## RBP4 (Retinol-binding protein 4), Equus caballus

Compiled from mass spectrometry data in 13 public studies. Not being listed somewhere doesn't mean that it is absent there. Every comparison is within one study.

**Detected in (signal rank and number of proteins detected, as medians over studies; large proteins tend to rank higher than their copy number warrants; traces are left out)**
- superficial digital flexor tendon; rank 340 of 4600 (1 study)
- deep digital flexor tendon; rank 340 of 3900 (1 study)
- peritoneal fluid; rank 66 of 100 (1 study)
- common digital extensor tendon; rank 430 of 3800 (1 study)
- synovial fluid; rank 150 of 420 (2 studies, 71 to 230)
- conceptus; rank 230 of 730 (1 study)
- uterine fluid; rank 230 of 360 (1 study)
- left atrium; rank 1000 of 3100 (3 studies, 810 to 2600)
- left ventricle; rank 1200 of 2700 (1 study)
- articular cartilage; rank 1400 of 3000 (1 study)
- right atrium; rank 2000 of 3900 (2 studies, 810 to 3200)
- right ventricle; rank 3000 of 4600 (1 study)

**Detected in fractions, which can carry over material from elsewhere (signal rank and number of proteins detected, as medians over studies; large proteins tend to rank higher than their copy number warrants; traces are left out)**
- blood plasma, depleted of abundant proteins; rank 71 of 930 (1 study)
- endometrial mesenchymal stem cells, culture medium; rank 67 of 230 (1 study)

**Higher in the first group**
- extracellular vesicles isolated from uterine lavage fluid of mares; pregnancy day 13 vs pregnancy day 10 after ovulation: 32-fold (n=5)